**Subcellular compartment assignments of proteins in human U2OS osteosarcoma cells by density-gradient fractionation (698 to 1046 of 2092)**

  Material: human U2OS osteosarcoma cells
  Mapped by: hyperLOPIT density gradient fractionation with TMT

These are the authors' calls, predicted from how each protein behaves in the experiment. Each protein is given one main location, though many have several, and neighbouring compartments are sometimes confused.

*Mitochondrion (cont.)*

| gene | protein id | name | note |
| --- | --- | --- | --- |
| GDAP1 | Q8TB36 | Ganglioside-induced differentiation-associated protein 1 |  |
| GFER | P55789 | FAD-linked sulfhydryl oxidase ALR |  |
| GFM1 | Q96RP9 | Elongation factor G, mitochondrial |  |
| GFM2 | Q969S9 | Ribosome-releasing factor 2, mitochondrial |  |
| GHITM | Q9H3K2 | Growth hormone-inducible transmembrane protein |  |
| GLS | O94925 | Glutaminase kidney isoform, mitochondrial |  |
| GLUD1 | P00367 | Glutamate dehydrogenase 1, mitochondrial |  |
| GLUD2 | P49448 | Glutamate dehydrogenase 2, mitochondrial |  |
| GOT2 | P00505 | Aspartate aminotransferase, mitochondrial |  |
| GPD2 | P43304 | Glycerol-3-phosphate dehydrogenase, mitochondrial |  |
| GPT2 | Q8TD30 | Alanine aminotransferase 2 |  |
| GRSF1 | Q12849 | G-rich sequence factor 1 |  |
| GTPBP10 | A4D1E9 | GTP-binding protein 10 | UniProt's location: nucleus and nucleolus |
| GTPBP6 | O43824 | Putative GTP-binding protein 6 |  |
| GUF1 | Q8N442 | Translation factor GUF1, mitochondrial |  |
| HADH | Q16836 | Hydroxyacyl-coenzyme A dehydrogenase, mitochondrial |  |
| HADHA | P40939 | Trifunctional enzyme subunit alpha, mitochondrial |  |
| HADHB | P55084 | Trifunctional enzyme subunit beta, mitochondrial |  |
| HARS2 | P49590 | Histidine--tRNA ligase, mitochondrial |  |
| HAX1 | O00165 | HCLS1-associated protein X-1 |  |
| HDHD5 | Q9BXW7 | Haloacid dehalogenase-like hydrolase domain-containing 5 |  |
| HIBADH | P31937 | 3-hydroxyisobutyrate dehydrogenase, mitochondrial |  |
| HIBCH | Q6NVY1 | 3-hydroxyisobutyryl-CoA hydrolase, mitochondrial |  |
| HSCB | Q8IWL3 | Iron-sulfur cluster co-chaperone protein HscB |  |
| HSD17B10 | Q99714 | 3-hydroxyacyl-CoA dehydrogenase type-2 |  |
| HSD17B8 | Q92506 | (3R)-3-hydroxyacyl-CoA dehydrogenase |  |
| HSPA9 | P38646 | Stress-70 protein, mitochondrial |  |
| HSPD1 | P10809 | 60 kDa heat shock protein, mitochondrial |  |
| HSPE1 | P61604 | 10 kDa heat shock protein, mitochondrial |  |
| HTRA2 | O43464 | Serine protease HTRA2, mitochondrial |  |
| IARS2 | Q9NSE4 | Isoleucine--tRNA ligase, mitochondrial |  |
| IBA57 | Q5T440 | Iron-sulfur cluster assembly factor IBA57, mitochondrial |  |
| IDH2 | P48735 | Isocitrate dehydrogenase [NADP], mitochondrial |  |
| IDH3A | P50213 | Isocitrate dehydrogenase [NAD] subunit alpha, mitochondrial |  |
| IDH3B | O43837 | Isocitrate dehydrogenase [NAD] subunit beta, mitochondrial |  |
| IDH3G | P51553 | Isocitrate dehydrogenase [NAD] subunit gamma, mitochondrial |  |
| ISCA2 | Q86U28 | Iron-sulfur cluster assembly 2 homolog, mitochondrial |  |
| IVD | P26440 | Isovaleryl-CoA dehydrogenase, mitochondrial |  |
| L2HGDH | Q9H9P8 | L-2-hydroxyglutarate dehydrogenase, mitochondrial |  |
| LACTB | P83111 | Serine beta-lactamase-like protein LACTB, mitochondrial |  |
| LARS2 | Q15031 | Leucine--tRNA ligase, mitochondrial |  |
| LETM1 | O95202 | Mitochondrial proton/calcium exchanger protein |  |
| LONP1 | P36776 | Lon protease homolog, mitochondrial |  |
| LRPPRC | P42704 | Leucine-rich PPR motif-containing protein, mitochondrial |  |
| MACROD1 | Q9BQ69 | ADP-ribose glycohydrolase MACROD1 | UniProt's location: nucleus |
| MAIP1 | Q8WWC4 | m-AAA protease-interacting protein 1, mitochondrial |  |
| MAOA | P21397 | Amine oxidase [flavin-containing] A |  |
| MAOB | P27338 | Amine oxidase [flavin-containing] B |  |
| MCCC1 | Q96RQ3 | Methylcrotonoyl-CoA carboxylase subunit alpha, mitochondrial |  |
| MCCC2 | Q9HCC0 | Methylcrotonoyl-CoA carboxylase beta chain, mitochondrial |  |
| MCEE | Q96PE7 | Methylmalonyl-CoA epimerase, mitochondrial |  |
| MCU | Q8NE86 | Calcium uniporter protein, mitochondrial |  |
| MCUR1 | Q96AQ8 | Mitochondrial calcium uniporter regulator 1 |  |
| MDH2 | P40926 | Malate dehydrogenase, mitochondrial |  |
| ME2 | P23368 | NAD-dependent malic enzyme, mitochondrial |  |
| MECR | Q9BV79 | Enoyl-[acyl-carrier-protein] reductase, mitochondrial |  |
| METTL15 | A6NJ78 | 12S rRNA N(4)-cytidine methyltransferase METTL15 |  |
| METTL17 | Q9H7H0 | Ribosome assembly protein METTL17, mitochondrial |  |
| MFN2 | O95140 | Mitofusin-2 |  |
| MGME1 | Q9BQP7 | Mitochondrial genome maintenance exonuclease 1 |  |
| MICU1 | Q9BPX6 | Calcium uptake protein 1, mitochondrial |  |
| MIPEP | Q99797 | Mitochondrial intermediate peptidase |  |
| MIX23 | Q4VC31 | Protein MIX23 |  |
| MLYCD | O95822 | Malonyl-CoA decarboxylase, mitochondrial |  |
| MMUT | P22033 | Methylmalonyl-CoA mutase, mitochondrial |  |
| MOCS1 | Q9NZB8 | Molybdenum cofactor biosynthesis protein 1 |  |
| MRM1 | Q6IN84 | rRNA methyltransferase 1, mitochondrial |  |
| MRM2 | Q9UI43 | rRNA methyltransferase 2, mitochondrial |  |
| MRM3 | Q9HC36 | rRNA methyltransferase 3, mitochondrial |  |
| MRPL1 | Q9BYD6 | Large ribosomal subunit protein uL1m |  |
| MRPL10 | Q7Z7H8 | Large ribosomal subunit protein uL10m |  |
| MRPL11 | Q9Y3B7 | Large ribosomal subunit protein uL11m |  |
| MRPL12 | P52815 | Large ribosomal subunit protein bL12m |  |
| MRPL13 | Q9BYD1 | Large ribosomal subunit protein uL13m |  |
| MRPL14 | Q6P1L8 | Large ribosomal subunit protein uL14m |  |
| MRPL15 | Q9P015 | Large ribosomal subunit protein uL15m |  |
| MRPL16 | Q9NX20 | Large ribosomal subunit protein uL16m |  |
| MRPL18 | Q9H0U6 | Large ribosomal subunit protein uL18m |  |
| MRPL2 | Q5T653 | Large ribosomal subunit protein uL2m |  |
| MRPL22 | Q9NWU5 | Large ribosomal subunit protein uL22m |  |
| MRPL24 | Q96A35 | Large ribosomal subunit protein uL24m |  |
| MRPL28 | Q13084 | Large ribosomal subunit protein bL28m |  |
| MRPL3 | P09001 | Large ribosomal subunit protein uL3m |  |
| MRPL35 | Q9NZE8 | Large ribosomal subunit protein bL35m |  |
| MRPL37 | Q9BZE1 | Large ribosomal subunit protein mL37 |  |
| MRPL38 | Q96DV4 | Large ribosomal subunit protein mL38 |  |
| MRPL39 | Q9NYK5 | Large ribosomal subunit protein mL39 |  |
| MRPL4 | Q9BYD3 | Large ribosomal subunit protein uL4m |  |
| MRPL43 | Q8N983 | Large ribosomal subunit protein mL43 |  |
| MRPL44 | Q9H9J2 | Large ribosomal subunit protein mL44 |  |
| MRPL45 | Q9BRJ2 | Large ribosomal subunit protein mL45 |  |
| MRPL46 | Q9H2W6 | Large ribosomal subunit protein mL46 |  |
| MRPL47 | Q9HD33 | Large ribosomal subunit protein uL29m |  |
| MRPL49 | Q13405 | Large ribosomal subunit protein mL49 |  |
| MRPL50 | Q8N5N7 | Large ribosomal subunit protein mL50 |  |
| MRPL53 | Q96EL3 | Large ribosomal subunit protein mL53 |  |
| MRPL58 | Q14197 | Large ribosomal subunit protein mL62 |  |
| MRPS10 | P82664 | Small ribosomal subunit protein uS10m |  |
| MRPS11 | P82912 | Small ribosomal subunit protein uS11m |  |
| MRPS15 | P82914 | Small ribosomal subunit protein uS15m |  |
| MRPS17 | Q9Y2R5 | Small ribosomal subunit protein uS17m |  |
| MRPS18A | Q9NVS2 | Large ribosomal subunit protein mL66 |  |
| MRPS2 | Q9Y399 | Small ribosomal subunit protein uS2m |  |
| MRPS21 | P82921 | Small ribosomal subunit protein bS21m |  |
| MRPS22 | P82650 | Small ribosomal subunit protein mS22 |  |
| MRPS28 | Q9Y2Q9 | Small ribosomal subunit protein bS1m |  |
| MRPS31 | Q92665 | Small ribosomal subunit protein mS31 |  |
| MRPS34 | P82930 | Small ribosomal subunit protein mS34 |  |
| MRPS35 | P82673 | Small ribosomal subunit protein mS35 |  |
| MRPS5 | P82675 | Small ribosomal subunit protein uS5m |  |
| MRPS9 | P82933 | Small ribosomal subunit protein uS9m |  |
| MT-CO2 | P00403 | Cytochrome c oxidase subunit 2 |  |
| MTCH1 | Q9NZJ7 | Mitochondrial carrier homolog 1 |  |
| MTCH2 | Q9Y6C9 | Mitochondrial carrier homolog 2 |  |
| MTERF4 | Q7Z6M4 | Transcription termination factor 4, mitochondrial |  |
| MTFP1 | Q9UDX5 | Mitochondrial fission process protein 1 |  |
| MTG2 | Q9H4K7 | Mitochondrial ribosome-associated GTPase 2 |  |
| MTHFD1L | Q6UB35 | Monofunctional C1-tetrahydrofolate synthase, mitochondrial |  |
| MTHFD2 | P13995 | Bifunctional methylenetetrahydrofolate dehydrogenase/cyclohydrolase, mitochondrial |  |
| MTIF2 | P46199 | Translation initiation factor IF-2, mitochondrial |  |
| MTIF3 | Q9H2K0 | Translation initiation factor IF-3, mitochondrial |  |
| MTPAP | Q9NVV4 | Poly(A) RNA polymerase, mitochondrial |  |
| MTX1 | Q13505 | Metaxin-1 |  |
| NADK2 | Q4G0N4 | NAD kinase 2, mitochondrial |  |
| NARS2 | Q96I59 | Asparaginyl-tRNA synthetase |  |
| NDUFA10 | O95299 | NADH dehydrogenase [ubiquinone] 1 alpha subcomplex subunit 10, mitochondrial |  |
| NDUFA12 | Q9UI09 | NADH dehydrogenase [ubiquinone] 1 alpha subcomplex subunit 12 |  |
| NDUFA13 | Q9P0J0 | NADH dehydrogenase [ubiquinone] 1 alpha subcomplex subunit 13 |  |
| NDUFA2 | O43678 | NADH dehydrogenase [ubiquinone] 1 alpha subcomplex subunit 2 |  |
| NDUFA5 | Q16718 | NADH dehydrogenase [ubiquinone] 1 alpha subcomplex subunit 5 |  |
| NDUFA7 | O95182 | NADH dehydrogenase [ubiquinone] 1 alpha subcomplex subunit 7 |  |
| NDUFA9 | Q16795 | NADH dehydrogenase [ubiquinone] 1 alpha subcomplex subunit 9, mitochondrial |  |
| NDUFAF1 | Q9Y375 | Complex I intermediate-associated protein 30, mitochondrial |  |
| NDUFAF2 | Q8N183 | NADH dehydrogenase [ubiquinone] 1 alpha subcomplex assembly factor 2 |  |
| NDUFAF3 | Q9BU61 | NADH dehydrogenase [ubiquinone] 1 alpha subcomplex assembly factor 3 |  |
| NDUFAF7 | Q7L592 | Protein arginine methyltransferase NDUFAF7, mitochondrial |  |
| NDUFB1 | O75438 | NADH dehydrogenase [ubiquinone] 1 beta subcomplex subunit 1 |  |
| NDUFB10 | O96000 | NADH dehydrogenase [ubiquinone] 1 beta subcomplex subunit 10 |  |
| NDUFB3 | O43676 | NADH dehydrogenase [ubiquinone] 1 beta subcomplex subunit 3 |  |
| NDUFB5 | O43674 | NADH dehydrogenase [ubiquinone] 1 beta subcomplex subunit 5, mitochondrial |  |
| NDUFB6 | O95139 | NADH dehydrogenase [ubiquinone] 1 beta subcomplex subunit 6 |  |
| NDUFB8 | O95169 | NADH dehydrogenase [ubiquinone] 1 beta subcomplex subunit 8, mitochondrial |  |
| NDUFB9 | Q9Y6M9 | NADH dehydrogenase [ubiquinone] 1 beta subcomplex subunit 9 |  |
| NDUFS1 | P28331 | NADH-ubiquinone oxidoreductase 75 kDa subunit, mitochondrial |  |
| NDUFS2 | O75306 | NADH dehydrogenase [ubiquinone] iron-sulfur protein 2, mitochondrial |  |
| NDUFS3 | O75489 | NADH dehydrogenase [ubiquinone] iron-sulfur protein 3, mitochondrial |  |
| NDUFS4 | O43181 | NADH dehydrogenase [ubiquinone] iron-sulfur protein 4, mitochondrial |  |
| NDUFS6 | O75380 | NADH dehydrogenase [ubiquinone] iron-sulfur protein 6, mitochondrial |  |
| NDUFS7 | O75251 | NADH dehydrogenase [ubiquinone] iron-sulfur protein 7, mitochondrial |  |
| NDUFS8 | O00217 | NADH dehydrogenase [ubiquinone] iron-sulfur protein 8, mitochondrial |  |
| NDUFV1 | P49821 | NADH dehydrogenase [ubiquinone] flavoprotein 1, mitochondrial |  |
| NDUFV2 | P19404 | NADH dehydrogenase [ubiquinone] flavoprotein 2, mitochondrial |  |
| NDUFV3 | P56181 | NADH dehydrogenase [ubiquinone] flavoprotein 3, mitochondrial |  |
| NFS1 | Q9Y697 | Cysteine desulfurase |  |
| NIPSNAP1 | Q9BPW8 | Protein NipSnap homolog 1 |  |
| NIPSNAP2 | O75323 | Protein NipSnap homolog 2 |  |
| NIPSNAP3A | Q9UFN0 | Protein NipSnap homolog 3A | UniProt's location: cytoplasm and cytosol |
| NME4 | O00746 | Nucleoside diphosphate kinase, mitochondrial |  |
| NNT | Q13423 | NAD(P) transhydrogenase, mitochondrial |  |
| NOA1 | Q8NC60 | Nitric oxide-associated protein 1 |  |
| NSUN4 | Q96CB9 | 5-cytosine rRNA methyltransferase NSUN4 |  |
| NT5DC2 | Q9H857 | 5'-nucleotidase domain-containing protein 2 | UniProt's location: cytoplasm |
| NT5DC3 | Q86UY8 | 5'-nucleotidase domain-containing protein 3 |  |
| NUBPL | Q8TB37 | Iron-sulfur cluster transfer protein NUBPL |  |
| NUDT8 | Q8WV74 | Mitochondrial coenzyme A diphosphatase NUDT8 |  |
| OAT | P04181 | Ornithine aminotransferase, mitochondrial |  |
| OCIAD1 | Q9NX40 | OCIA domain-containing protein 1 | UniProt's location: endosome |
| OCIAD2 | Q56VL3 | OCIA domain-containing protein 2 |  |
| OGDH | Q02218 | 2-oxoglutarate dehydrogenase complex component E1 |  |
| OGDHL | Q9ULD0 | 2-oxoglutarate dehydrogenase-like, mitochondrial |  |
| OPA1 | O60313 | Dynamin-like GTPase OPA1, mitochondrial |  |
| OSGEPL1 | Q9H4B0 | tRNA N6-adenosine threonylcarbamoyltransferase, mitochondrial |  |
| OXA1L | Q15070 | Mitochondrial inner membrane protein OXA1L |  |
| OXCT1 | P55809 | Succinyl-CoA:3-ketoacid coenzyme A transferase 1, mitochondrial |  |
| OXSM | Q9NWU1 | 3-oxoacyl-[acyl-carrier-protein] synthase, mitochondrial |  |
| PC | P11498 | Pyruvate carboxylase, mitochondrial |  |
| PCCA | P05165 | Propionyl-CoA carboxylase alpha chain, mitochondrial |  |
| PCCB | P05166 | Propionyl-CoA carboxylase beta chain, mitochondrial |  |
| PCK2 | Q16822 | Phosphoenolpyruvate carboxykinase [GTP], mitochondrial |  |
| PDF | Q9HBH1 | Peptide deformylase, mitochondrial |  |
| PDHA1 | P08559 | Pyruvate dehydrogenase E1 component subunit alpha, somatic form, mitochondrial |  |
| PDHB | P11177 | Pyruvate dehydrogenase E1 component subunit beta, mitochondrial |  |
| PDHX | O00330 | Pyruvate dehydrogenase protein X component, mitochondrial |  |
| PDK2 | Q15119 | [Pyruvate dehydrogenase (acetyl-transferring)] kinase isozyme 2, mitochondrial |  |
| PDK3 | Q15120 | [Pyruvate dehydrogenase (acetyl-transferring)] kinase isozyme 3, mitochondrial |  |
| PDP1 | Q9P0J1 | [Pyruvate dehydrogenase [acetyl-transferring]]-phosphatase 1, mitochondrial |  |
| PDPR | Q8NCN5 | Pyruvate dehydrogenase phosphatase regulatory subunit, mitochondrial |  |
| PDSS2 | Q86YH6 | All trans-polyprenyl-diphosphate synthase PDSS2 |  |
| PGAM5 | Q96HS1 | Serine/threonine-protein phosphatase PGAM5, mitochondrial |  |
| PHB1 | P35232 | Prohibitin 1 |  |
| PHB2 | Q99623 | Prohibitin-2 |  |
| PISD | Q9UG56 | Phosphatidylserine decarboxylase proenzyme, mitochondrial |  |
| PITRM1 | Q5JRX3 | Presequence protease, mitochondrial |  |
| PLGRKT | Q9HBL7 | Plasminogen receptor (KT) | UniProt's location: cell membrane |
| PMPCA | Q10713 | Mitochondrial-processing peptidase subunit alpha |  |
| PMPCB | O75439 | Mitochondrial-processing peptidase subunit beta |  |
| PNPT1 | Q8TCS8 | Polyribonucleotide nucleotidyltransferase 1, mitochondrial |  |
| POLDIP2 | Q9Y2S7 | Polymerase delta-interacting protein 2 |  |
| POLG | P54098 | DNA polymerase subunit gamma-1 |  |
| POLRMT | O00411 | DNA-directed RNA polymerase, mitochondrial |  |
| PPIF | P30405 | Peptidyl-prolyl cis-trans isomerase F, mitochondrial |  |
| PPOX | P50336 | Protoporphyrinogen oxidase |  |
| PRDX3 | P30048 | Thioredoxin-dependent peroxide reductase, mitochondrial |  |
| PRORP | O15091 | Mitochondrial ribonuclease P catalytic subunit |  |
| PTCD1 | O75127 | Pentatricopeptide repeat-containing protein 1, mitochondrial |  |
| PTCD3 | Q96EY7 | Small ribosomal subunit protein mS39 |  |
| PTGES2 | Q9H7Z7 | Prostaglandin E synthase 2 | UniProt's location: Golgi and cytoplasm |
| PTPMT1 | Q8WUK0 | Phosphatidylglycerophosphatase and protein-tyrosine phosphatase 1 |  |
| PTRH1 | Q86Y79 | Peptidyl-tRNA hydrolase |  |
| PUS1 | Q9Y606 | Pseudouridylate synthase 1 homolog |  |
| PYCR1 | P32322 | Pyrroline-5-carboxylate reductase 1, mitochondrial |  |
| PYCR2 | Q96C36 | Pyrroline-5-carboxylate reductase 2 |  |
| RARS2 | Q5T160 | Probable arginine--tRNA ligase, mitochondrial |  |
| RCC1L | Q96I51 | RCC1-like G exchanging factor-like protein |  |
| RHOT1 | Q8IXI2 | Mitochondrial Rho GTPase 1 |  |
| RMDN1 | Q96DB5 | Regulator of microtubule dynamics protein 1 | UniProt's location: cytoplasm and cytoskeleton |
| RMND1 | Q9NWS8 | Required for meiotic nuclear division protein 1 homolog |  |
| RPUSD3 | Q6P087 | Mitochondrial mRNA pseudouridine synthase RPUSD3 |  |
| SARDH | Q9UL12 | Sarcosine dehydrogenase, mitochondrial |  |
| SARS2 | Q9NP81 | Serine--tRNA ligase, mitochondrial |  |
| SCO2 | O43819 | Protein SCO2 homolog, mitochondrial |  |
| SDHA | P31040 | Succinate dehydrogenase [ubiquinone] flavoprotein subunit, mitochondrial |  |
| SDHB | P21912 | Succinate dehydrogenase [ubiquinone] iron-sulfur subunit, mitochondrial |  |
| SDR39U1 | Q9NRG7 | Epimerase family protein SDR39U1 |  |
| SFXN2 | Q96NB2 | Sideroflexin-2 |  |
| SFXN3 | Q9BWM7 | Sideroflexin-3 |  |
| SHMT2 | P34897 | Serine hydroxymethyltransferase, mitochondrial |  |
| SLC25A1 | P53007 | Tricarboxylate transport protein, mitochondrial |  |
| SLC25A10 | Q9UBX3 | Mitochondrial dicarboxylate carrier |  |
| SLC25A11 | Q02978 | Mitochondrial 2-oxoglutarate/malate carrier protein |  |
| SLC25A12 | O75746 | Electrogenic aspartate/glutamate antiporter SLC25A12, mitochondrial |  |
| SLC25A13 | Q9UJS0 | Electrogenic aspartate/glutamate antiporter SLC25A13, mitochondrial |  |
| SLC25A15 | Q9Y619 | Mitochondrial ornithine transporter 1 |  |
| SLC25A19 | Q9HC21 | Mitochondrial thiamine pyrophosphate carrier |  |
| SLC25A24 | Q6NUK1 | Mitochondrial adenyl nucleotide antiporter SLC25A24 |  |
| SLC25A3 | Q00325 | Solute carrier family 25 member 3 |  |
| SLC25A5 | P05141 | ADP/ATP translocase 2 |  |
| SLIRP | Q9GZT3 | SRA stem-loop-interacting RNA-binding protein, mitochondrial |  |
| SOD2 | P04179 | Superoxide dismutase [Mn], mitochondrial |  |
| SPATA20 | Q8TB22 | Spermatogenesis-associated protein 20 | UniProt's location: secreted |
| SPG7 | Q9UQ90 | Mitochondrial inner membrane m-AAA protease component paraplegin |  |
| SPRYD4 | Q8WW59 | SPRY domain-containing protein 4 |  |
| SQOR | Q9Y6N5 | Sulfide:quinone oxidoreductase, mitochondrial |  |
| SSBP1 | Q04837 | Single-stranded DNA-binding protein, mitochondrial |  |
| STOML2 | Q9UJZ1 | Stomatin-like protein 2, mitochondrial |  |
| SUCLA2 | Q9P2R7 | Succinate--CoA ligase [ADP-forming] subunit beta, mitochondrial |  |
| SUCLG1 | P53597 | Succinate--CoA ligase [ADP/GDP-forming] subunit alpha, mitochondrial |  |
| SUCLG2 | Q96I99 | Succinate--CoA ligase [GDP-forming] subunit beta, mitochondrial |  |
| SUPV3L1 | Q8IYB8 | ATP-dependent RNA helicase SUPV3L1, mitochondrial |  |
| SURF1 | Q15526 | Surfeit locus protein 1 |  |
| TAMM41 | Q96BW9 | Phosphatidate cytidylyltransferase, mitochondrial |  |
| TARS2 | Q9BW92 | Threonine--tRNA ligase, mitochondrial |  |
| TBRG4 | Q969Z0 | FAST kinase domain-containing protein 4 |  |
| TFB1M | Q8WVM0 | Dimethyladenosine transferase 1, mitochondrial |  |
| TFB2M | Q9H5Q4 | Dimethyladenosine transferase 2, mitochondrial |  |
| THNSL1 | Q8IYQ7 | Threonine synthase-like 1 |  |
| TIMM10 | P62072 | Mitochondrial import inner membrane translocase subunit Tim10 |  |
| TIMM10B | Q9Y5J6 | Mitochondrial import inner membrane translocase subunit Tim10 B |  |
| TIMM13 | Q9Y5L4 | Mitochondrial import inner membrane translocase subunit Tim13 |  |
| TIMM17B | O60830 | Mitochondrial import inner membrane translocase subunit Tim17-B |  |
| TIMM21 | Q9BVV7 | Mitochondrial import inner membrane translocase subunit Tim21 |  |
| TIMM23 | O14925 | Mitochondrial import inner membrane translocase subunit Tim23 |  |
| TIMM29 | Q9BSF4 | Mitochondrial import inner membrane translocase subunit Tim29 |  |
| TIMM44 | O43615 | Mitochondrial import inner membrane translocase subunit TIM44 |  |
| TIMM50 | Q3ZCQ8 | Mitochondrial import inner membrane translocase subunit TIM50 |  |
| TIMM8B | Q9Y5J9 | Mitochondrial import inner membrane translocase subunit Tim8 B |  |
| TIMM9 | Q9Y5J7 | Mitochondrial import inner membrane translocase subunit Tim9 |  |
| TIMMDC1 | Q9NPL8 | Complex I assembly factor TIMMDC1, mitochondrial |  |
| TK2 | O00142 | Thymidine kinase 2, mitochondrial |  |
| TMEM126A | Q9H061 | Transmembrane protein 126A |  |
| TMEM160 | Q9NX00 | Transmembrane protein 160 |  |
| TMLHE | Q9NVH6 | Trimethyllysine dioxygenase, mitochondrial |  |
| TOMM22 | Q9NS69 | Mitochondrial import receptor subunit TOM22 homolog |  |
| TOMM40 | O96008 | Mitochondrial import receptor subunit TOM40 homolog |  |
| TOMM70 | O94826 | Mitochondrial import receptor subunit TOM70 |  |
| TRABD | Q9H4I3 | TraB domain-containing protein |  |
| TRAP1 | Q12931 | Heat shock protein 75 kDa, mitochondrial |  |
| TRMT10C | Q7L0Y3 | tRNA methyltransferase 10 homolog C |  |
| TRMU | O75648 | Mitochondrial tRNA-specific 2-thiouridylase 1 |  |
| TSFM | P43897 | Elongation factor Ts, mitochondrial |  |
| TST | Q16762 | Thiosulfate sulfurtransferase |  |
| TUFM | P49411 | Elongation factor Tu, mitochondrial |  |
| TXNRD2 | Q9NNW7 | Thioredoxin reductase 2, mitochondrial |  |
| UQCRB | P14927 | Cytochrome b-c1 complex subunit 7 |  |
| UQCRC1 | P31930 | Cytochrome b-c1 complex subunit 1, mitochondrial |  |
| UQCRC2 | P22695 | Cytochrome b-c1 complex subunit 2, mitochondrial |  |
| UQCRFS1 | P47985 | Cytochrome b-c1 complex subunit Rieske, mitochondrial |  |
| UQCRH | P07919 | Cytochrome b-c1 complex subunit 6, mitochondrial |  |
| UQCRQ | O14949 | Cytochrome b-c1 complex subunit 8 |  |
| VARS2 | Q5ST30 | Valine--tRNA ligase, mitochondrial |  |
| VWA8 | A3KMH1 | von Willebrand factor A domain-containing protein 8 |  |
| WARS2 | Q9UGM6 | Tryptophan--tRNA ligase, mitochondrial |  |
| YARS2 | Q9Y2Z4 | Tyrosine--tRNA ligase, mitochondrial |  |
| YME1L1 | Q96TA2 | ATP-dependent zinc metalloprotease YME1L1 |  |

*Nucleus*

| symbol | accession | name | note |
| --- | --- | --- | --- |
| AATF | Q9NY61 | Protein AATF |  |
| ABT1 | Q9ULW3 | Activator of basal transcription 1 |  |
| ACTL6A | O96019 | Actin-like protein 6A |  |
| ACTR5 | Q9H9F9 | Actin-related protein 5 |  |
| ADAR | P55265 | Double-stranded RNA-specific adenosine deaminase |  |
| ADD1 | P35611 | Alpha-adducin | UniProt's location: cytoplasm and cytoskeleton |
| ADD3 | Q9UEY8 | Gamma-adducin | UniProt's location: cytoplasm and cytoskeleton |
| ADNP | Q9H2P0 | Activity-dependent neuroprotector homeobox protein |  |
| AFG2A | Q8NB90 | ATPase family gene 2 protein homolog A | UniProt's location: cytoplasm and mitochondrion |
| AKAP17A | Q02040 | A-kinase anchor protein 17A |  |
| AKAP8 | O43823 | A-kinase anchor protein 8 |  |
| AKAP9 | Q99996 | A-kinase anchor protein 9 | UniProt's location: Golgi and cytoplasm |
| ALKBH5 | Q6P6C2 | RNA demethylase ALKBH5 |  |
| ALYREF | Q86V81 | THO complex subunit 4 |  |
| ANAPC1 | Q9H1A4 | Anaphase-promoting complex subunit 1 |  |
| ANAPC5 | Q9UJX4 | Anaphase-promoting complex subunit 5 |  |
| API5 | Q9BZZ5 | Apoptosis inhibitor 5 |  |
| APOBEC3B | Q9UH17 | DNA dC->dU-editing enzyme APOBEC-3B |  |
| AQR | O60306 | RNA helicase aquarius |  |
| ARFGAP2 | Q8N6H7 | ADP-ribosylation factor GTPase-activating protein 2 | UniProt's location: cytoplasm and Golgi |
| ARFGAP3 | Q9NP61 | ADP-ribosylation factor GTPase-activating protein 3 | UniProt's location: cytoplasm and Golgi |
| ARGLU1 | Q9NWB6 | Arginine and glutamate-rich protein 1 |  |
| ARID1A | O14497 | AT-rich interactive domain-containing protein 1A |  |
| ARID1B | Q8NFD5 | AT-rich interactive domain-containing protein 1B |  |
| ASCC1 | Q8N9N2 | Activating signal cointegrator 1 complex subunit 1 |  |
| ASH2L | Q9UBL3 | Set1/Ash2 histone methyltransferase complex subunit ASH2 |  |
| AURKA | O14965 | Aurora kinase A | UniProt's location: cytoplasm and cytoskeleton |
| AUTS2 | Q8WXX7 | Autism susceptibility gene 2 protein |  |
| BACH1 | O14867 | Transcription regulator protein BACH1 |  |
| BCAS2 | O75934 | Pre-mRNA-splicing factor SPF27 |  |
| BMS1 | Q14692 | Ribosome biogenesis protein BMS1 homolog |  |
| BOD1L1 | Q8NFC6 | Biorientation of chromosomes in cell division protein 1-like 1 |  |
| BOP1 | Q14137 | Ribosome biogenesis protein BOP1 |  |
| BPTF | Q12830 | Nucleosome-remodeling factor subunit BPTF |  |
| BRCC3 | P46736 | Lys-63-specific deubiquitinase BRCC36 |  |
| BRIX1 | Q8TDN6 | Ribosome biogenesis protein BRX1 homolog |  |
| BUB3 | O43684 | Mitotic checkpoint protein BUB3 |  |
| BUD13 | Q9BRD0 | BUD13 homolog |  |
| BUD31 | P41223 | Protein BUD31 homolog |  |
| BYSL | Q13895 | Bystin |  |
| BZW1 | Q7L1Q6 | eIF5-mimic protein 2 |  |
| BZW2 | Q9Y6E2 | eIF5-mimic protein 1 | UniProt's location: cytoplasm |
| C19orf47 | Q8N9M1 | Uncharacterized protein C19orf47 |  |
| C19orf53 | Q9UNZ5 | Leydig cell tumor 10 kDa protein homolog |  |
| C1orf174 | Q8IYL3 | UPF0688 protein C1orf174 |  |
| C2orf49 | Q9BVC5 | Ashwin |  |
| C9orf78 | Q9NZ63 | Splicing factor C9orf78 |  |
| CACTIN | Q8WUQ7 | Splicing factor Cactin |  |
| CAMSAP1 | Q5T5Y3 | Calmodulin-regulated spectrin-associated protein 1 | UniProt's location: cytoplasm and cytoskeleton |
| CBX1 | P83916 | Chromobox protein homolog 1 |  |
| CBX3 | Q13185 | Chromobox protein homolog 3 |  |
| CCAR1 | Q8IX12 | Cell division cycle and apoptosis regulator protein 1 | UniProt's location: cytoplasm and perinuclear region |
| CCDC137 | Q6PK04 | Coiled-coil domain-containing protein 137 |  |
| CCDC14 | Q49A88 | Coiled-coil domain-containing protein 14 | UniProt's location: cytoplasm and cytoskeleton |
| CCDC86 | Q9H6F5 | Coiled-coil domain-containing protein 86 |  |